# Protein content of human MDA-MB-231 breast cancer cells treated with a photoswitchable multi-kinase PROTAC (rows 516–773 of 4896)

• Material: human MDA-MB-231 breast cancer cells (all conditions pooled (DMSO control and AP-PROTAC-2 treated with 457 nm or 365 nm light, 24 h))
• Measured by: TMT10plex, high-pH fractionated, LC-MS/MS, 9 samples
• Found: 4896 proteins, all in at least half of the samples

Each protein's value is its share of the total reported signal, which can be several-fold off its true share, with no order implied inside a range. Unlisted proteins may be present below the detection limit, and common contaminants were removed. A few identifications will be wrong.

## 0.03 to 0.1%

| Symbol | Description |
| --- | --- |
| ABCF2 | ATP-binding cassette sub-family F member 2 |
| ACAT1 | Acetyl-CoA acetyltransferase, mitochondrial |
| ACAT2 | Acetyl-CoA acetyltransferase, cytosolic |
| ACO1 | Cytoplasmic aconitate hydratase |
| ACO2 | Aconitate hydratase, mitochondrial |
| ACOT7 | Cytosolic acyl coenzyme A thioester hydrolase |
| AIFM1 | Apoptosis-inducing factor 1, mitochondrial |
| AIMP1 | Aminoacyl tRNA synthase complex-interacting multifunctional protein 1 |
| AKR1A1 | Aldo-keto reductase family 1 member A1 |
| ALCAM | CD166 antigen |
| ALDH18A1 | Delta-1-pyrroline-5-carboxylate synthase |
| ALDH2 | Aldehyde dehydrogenase, mitochondrial |
| ALDH9A1 | 4-trimethylaminobutyraldehyde dehydrogenase |
| ALDOC | Fructose-bisphosphate aldolase C |
| ALYREF | THO complex subunit 4 |
| ANXA11 | Annexin A11 |
| AP1M1 | AP-1 complex subunit mu-1 |
| AP2M1 | AP-2 complex subunit mu |
| AP3D1 | AP-3 complex subunit delta-1 |
| APEX1 | DNA repair nuclease/redox regulator APEX1 |
| ARHGAP1 | Rho GTPase-activating protein 1 |
| ARHGAP29 | Rho GTPase-activating protein 29 |
| ARHGDIB | Rho GDP-dissociation inhibitor 2 |
| ARHGEF1 | Rho guanine nucleotide exchange factor 1 |
| ARPC1B | Actin-related protein 2/3 complex subunit 1B |
| ASNS | Asparagine synthetase [glutamine-hydrolyzing] |
| ASPH | Aspartyl/asparaginyl beta-hydroxylase |
| ATP5PO | ATP synthase peripheral stalk subunit OSCP, mitochondrial |
| BAIAP2 | BAR/IMD domain-containing adapter protein 2 |
| BCLAF1 | Bcl-2-associated transcription factor 1 |
| CAPZA1 | F-actin-capping protein subunit alpha-1 |
| CAT | Catalase |
| CCAR1 | Cell division cycle and apoptosis regulator protein 1 |
| CDC5L | Cell division cycle 5-like protein |
| CIAPIN1 | Anamorsin |
| CKB | Creatine kinase B-type |
| CLASP1 | CLIP-associating protein 1 |
| CLUH | Clustered mitochondria protein homolog |
| CNDP2 | Cytosolic non-specific dipeptidase |
| CNN2 | Calponin-2 |
| CNOT1 | CCR4-NOT transcription complex subunit 1 |
| COPG1 | Coatomer subunit gamma-1 |
| COPG2 | Coatomer subunit gamma-2 |
| COPS2 | COP9 signalosome complex subunit 2 |
| COTL1 | Coactosin-like protein |
| CPNE3 | Copine-3 |
| CS | Citrate synthase, mitochondrial |
| CTPS1 | CTP synthase 1 |
| CUL1 | Cullin-1 |
| CUL2 | Cullin-2 |
| CUL4B | Cullin-4B |
| CYFIP1 | Cytoplasmic FMR1-interacting protein 1 |
| CYRIB | CYFIP-related Rac1 interactor B |
| DCTN2 | Dynactin subunit 2 |
| DDX17 | Probable ATP-dependent RNA helicase DDX17 |
| DDX21 | Nucleolar RNA helicase 2 |
| DDX39A | ATP-dependent RNA helicase DDX39A |
| DDX6 | Probable ATP-dependent RNA helicase DDX6 |
| DECR1 | 2,4-dienoyl-CoA reductase [(3E)-enoyl-CoA-producing], mitochondrial |
| DEK | Protein DEK |
| DLGAP5 | Disks large-associated protein 5 |
| DLST | Dihydrolipoyllysine-residue succinyltransferase component of 2-oxoglutarate dehydrogenase complex, mitochondrial |
| DNAJA1 | DnaJ homolog subfamily A member 1 |
| DNAJB1 | DnaJ homolog subfamily B member 1 |
| DNAJC7 | DnaJ homolog subfamily C member 7 |
| DNAJC8 | DnaJ homolog subfamily C member 8 |
| DNAJC9 | DnaJ homolog subfamily C member 9 |
| DPP9 | Dipeptidyl peptidase 9 |
| DTYMK | Thymidylate kinase |
| DYNC1I2 | Cytoplasmic dynein 1 intermediate chain 2 |
| DYNC1LI1 | Cytoplasmic dynein 1 light intermediate chain 1 |
| ECH1 | Delta(3,5)-Delta(2,4)-dienoyl-CoA isomerase, mitochondrial |
| ECPAS | Proteasome adapter and scaffold protein ECM29 |
| EDF1 | Endothelial differentiation-related factor 1 |
| EEF1E1 | Eukaryotic translation elongation factor 1 epsilon-1 |
| EGFR | Epidermal growth factor receptor |
| EHD2 | EH domain-containing protein 2 |
| EHD4 | EH domain-containing protein 4 |
| EIF3F | Eukaryotic translation initiation factor 3 subunit F |
| EIF3G | Eukaryotic translation initiation factor 3 subunit G |
| EIF4A3 | Eukaryotic initiation factor 4A-III |
| ENPP1 | Ectonucleotide pyrophosphatase/phosphodiesterase family member 1 |
| EPB41L2 | Band 4.1-like protein 2 |
| EPHA2 | Ephrin type-A receptor 2 |
| ESYT1 | Extended synaptotagmin-1 |
| FDPS | Farnesyl pyrophosphate synthase |
| FH | Fumarate hydratase, mitochondrial |
| FLII | Protein flightless-1 homolog |
| FMNL1 | Formin-like protein 1 |
| FSCN1 | Fascin |
| FUBP1 | Far upstream element-binding protein 1 |
| GEMIN5 | Gem-associated protein 5 |
| GLRX3 | Glutaredoxin-3 |
| GMFB | Glia maturation factor beta |
| GSN | Gelsolin |
| GTF2I | General transcription factor II-I |
| HADH | Hydroxyacyl-coenzyme A dehydrogenase, mitochondrial |
| HDAC1 | Histone deacetylase 1 |
| HECTD1 | E3 ubiquitin-protein ligase HECTD1 |
| HK2 | Hexokinase-2 |
| HLA-C | HLA class I histocompatibility antigen, C alpha chain |
| HM13 | Signal peptide peptidase |
| HMGA1 | High mobility group protein HMG-I/HMG-Y |
| HNRNPA0 | Heterogeneous nuclear ribonucleoprotein A0 |
| HNRNPF | Heterogeneous nuclear ribonucleoprotein F |
| HNRNPUL2 | Heterogeneous nuclear ribonucleoprotein U-like protein 2 |
| HPCAL1/HPCA | Hippocalcin-like protein 1 |
| HSD17B4 | Peroxisomal multifunctional enzyme type 2 |
| IARS2 | Isoleucine--tRNA ligase, mitochondrial |
| IGF2R | Cation-independent mannose-6-phosphate receptor |
| IKBIP | Inhibitor of nuclear factor kappa-B kinase-interacting protein |
| ILK | Scaffold protein ILK |
| ITGA2 | Integrin alpha-2 |
| ITGB4 | Integrin beta-4 |
| KIF11 | Kinesin-like protein KIF11 |
| KIF2C | Kinesin-like protein KIF2C |
| KRT19 | Keratin, type I cytoskeletal 19 |
| KRT7 | Keratin, type II cytoskeletal 7 |
| LASP1 | LIM and SH3 domain protein 1 |
| LIMA1 | LIM domain and actin-binding protein 1 |
| LRRFIP1 | Leucine-rich repeat flightless-interacting protein 1 |
| MARS1 | Methionine--tRNA ligase, cytoplasmic |
| MYBBP1A | Myb-binding protein 1A |
| NACA | Nascent polypeptide-associated complex subunit alpha, muscle-specific form |
| NAP1L4 | Nucleosome assembly protein 1-like 4 |
| NARS1 | Asparagine--tRNA ligase, cytoplasmic |
| NEMF | Ribosome quality control complex subunit NEMF |
| NMT1 | Glycylpeptide N-tetradecanoyltransferase 1 |
| NOMO1/NOMO2/NOMO3 | BOS complex subunit NOMO1 |
| NRDC | Nardilysin |
| NUCKS1 | Nuclear ubiquitous casein and cyclin-dependent kinase substrate 1 |
| NUP153 | Nuclear pore complex protein Nup153 |
| NUP93 | Nuclear pore complex protein Nup93 |
| OAT | Ornithine aminotransferase, mitochondrial |
| OPA1 | Dynamin-like GTPase OPA1, mitochondrial |
| OSBPL8 | Oxysterol-binding protein-related protein 8 |
| P4HA1 | Prolyl 4-hydroxylase subunit alpha-1 |
| PAFAH1B1 | Platelet-activating factor acetylhydrolase IB subunit beta |
| PDAP1 | 28 kDa heat- and acid-stable phosphoprotein |
| PDCD5 | Programmed cell death protein 5 |
| PDLIM1 | PDZ and LIM domain protein 1 |
| PEBP1 | Phosphatidylethanolamine-binding protein 1 |
| PFAS | Phosphoribosylformylglycinamidine synthase |
| PGLS | 6-phosphogluconolactonase |
| PGM2 | Phosphopentomutase |
| PITPNB | Phosphatidylinositol transfer protein beta isoform |
| PITRM1 | Presequence protease, mitochondrial |
| PPID | Peptidyl-prolyl cis-trans isomerase D |
| PPIL1 | Peptidyl-prolyl cis-trans isomerase-like 1 |
| PPM1G | Protein phosphatase 1G |
| PPP2R5D | Serine/threonine-protein phosphatase 2A 56 kDa regulatory subunit delta isoform |
| PRDX2 | Peroxiredoxin-2 |
| PREP | Prolyl endopeptidase |
| PRMT5 | Protein arginine N-methyltransferase 5 |
| PRPF40A | Pre-mRNA-processing factor 40 homolog A |
| PSMA4 | Proteasome subunit alpha type-4 |
| PSMA5 | Proteasome subunit alpha type-5 |
| PSMB5 | Proteasome subunit beta type-5 |
| PSMD13 | 26S proteasome non-ATPase regulatory subunit 13 |
| PSMD6 | 26S proteasome non-ATPase regulatory subunit 6 |
| PSMD7 | 26S proteasome non-ATPase regulatory subunit 7 |
| PSME2 | Proteasome activator complex subunit 2 |
| PSPC1 | Paraspeckle component 1 |
| PTPN1 | Tyrosine-protein phosphatase non-receptor type 1 |
| PTPN11 | Tyrosine-protein phosphatase non-receptor type 11 |
| PTPN23 | Tyrosine-protein phosphatase non-receptor type 23 |
| PUS7 | Pseudouridylate synthase 7 homolog |
| RAB11B | Ras-related protein Rab-11B |
| RAB14 | Ras-related protein Rab-14 |
| RAD23B | UV excision repair protein RAD23 homolog B |
| RAD50 | DNA repair protein RAD50 |
| RANBP1 | Ran-specific GTPase-activating protein |
| RANBP2 | E3 SUMO-protein ligase RanBP2 |
| RAP1B/RAP1BL | Ras-related protein Rap-1b |
| RBMX | RNA-binding motif protein, X chromosome |
| ROCK2 | Rho-associated protein kinase 2 |
| RPL10 | Large ribosomal subunit protein uL16 |
| RPL10A | Large ribosomal subunit protein uL1 |
| RPL11 | Large ribosomal subunit protein uL5 |
| RPL13A | Large ribosomal subunit protein uL13 |
| RPL19 | Large ribosomal subunit protein eL19 |
| RPL29 | Large ribosomal subunit protein eL29 |
| RPL31 | Large ribosomal subunit protein eL31 |
| RPL32 | Large ribosomal subunit protein eL32 |
| RPL9 | Large ribosomal subunit protein uL6 |
| RPLP1 | Large ribosomal subunit protein P1 |
| RPN2 | Dolichyl-diphosphooligosaccharide--protein glycosyltransferase subunit 2 |
| RPS11 | Small ribosomal subunit protein uS17 |
| RPS9 | Small ribosomal subunit protein uS4 |
| RTRAF | RNA transcription, translation and transport factor protein |
| RUFY1 | RUN and FYVE domain-containing protein 1 |
| RUVBL1 | RuvB-like 1 |
| S100A6 | Protein S100-A6 |
| SAE1 | SUMO-activating enzyme subunit 1 |
| SAFB | Scaffold attachment factor B1 |
| SART1 | U4/U6.U5 tri-snRNP-associated protein 1 |
| SART3 | Spliceosome associated factor 3, U4/U6 recycling protein |
| SCFD1 | Sec1 family domain-containing protein 1 |
| SDHA | Succinate dehydrogenase [ubiquinone] flavoprotein subunit, mitochondrial |
| SDHB | Succinate dehydrogenase [ubiquinone] iron-sulfur subunit, mitochondrial |
| SEC23A | Protein transport protein Sec23A |
| SEC23IP | SEC23-interacting protein |
| SEC24C | Protein transport protein Sec24C |
| SEPTIN2 | Septin-2 |
| SEPTIN7 | Septin-7 |
| SERPINB1 | Leukocyte elastase inhibitor |
| SF1 | Splicing factor 1 |
| SH3KBP1 | SH3 domain-containing kinase-binding protein 1 |
| SLC25A5 | ADP/ATP translocase 2 |
| SLC3A2 | Amino acid transporter heavy chain SLC3A2 |
| SNRPA | U1 small nuclear ribonucleoprotein A |
| SNRPD2 | Small nuclear ribonucleoprotein Sm D2 |
| SNX6 | Sorting nexin-6 |
| SPATS2L | SPATS2-like protein |
| SQOR | Sulfide:quinone oxidoreductase, mitochondrial |
| SRP14 | Signal recognition particle 14 kDa protein |
| SRSF1 | Serine/arginine-rich splicing factor 1 |
| STAU1 | Double-stranded RNA-binding protein Staufen homolog 1 |
| SUGT1 | Protein SGT1 homolog |
| SWAP70 | Switch-associated protein 70 |
| TBCA | Tubulin-specific chaperone A |
| TBCB | Tubulin-folding cofactor B |
| TCEA1 | Transcription elongation factor A protein 1 |
| TES | Testin |
| TGM2 | Protein-glutamine gamma-glutamyltransferase 2 |
| THOP1 | Thimet oligopeptidase |
| TIMM44 | Mitochondrial import inner membrane translocase subunit TIM44 |
| TJP1 | Tight junction protein 1 |
| TJP2 | Tight junction protein 2 |
| TMED2 | Transmembrane emp24 domain-containing protein 2 |
| TMOD3 | Tropomodulin-3 |
| TMSB4X | Thymosin beta-4 |
| TOMM34 | Mitochondrial import receptor subunit TOM34 |
| TOMM70 | Mitochondrial import receptor subunit TOM70 |
| TSG101 | Tumor susceptibility gene 101 protein |
| TTC1 | Tetratricopeptide repeat protein 1 |
| TUBA1C | Tubulin alpha-1C chain |
| TUBB6 | Tubulin beta-6 chain |
| TXLNA | Alpha-taxilin |
| TXNRD1 | Thioredoxin reductase 1, cytoplasmic |
| U2AF2 | Splicing factor U2AF 65 kDa subunit |
| UAP1 | UDP-N-acetylhexosamine pyrophosphorylase |
| UBA2 | SUMO-activating enzyme subunit 2 |
| UBA6 | Ubiquitin-like modifier-activating enzyme 6 |
| UCHL3 | Ubiquitin carboxyl-terminal hydrolase isozyme L3 |
| UGDH | UDP-glucose 6-dehydrogenase |
| UGP2 | UTP--glucose-1-phosphate uridylyltransferase |
| UQCRC2 | Cytochrome b-c1 complex subunit 2, mitochondrial |
| USP7 | Ubiquitin carboxyl-terminal hydrolase 7 |
| UTRN | Utrophin |
| VAPA | Vesicle-associated membrane protein-associated protein A |
| VASP | Vasodilator-stimulated phosphoprotein |
| VAT1 | Synaptic vesicle membrane protein VAT-1 homolog |
| WARS1 | Tryptophan--tRNA ligase, cytoplasmic |
| WASHC2A | WASH complex subunit 2A |
| YWHAH | 14-3-3 protein eta |
| ZC3H15 | Zinc finger CCCH domain-containing protein 15 |
| ZNF185 | Zinc finger protein 185 |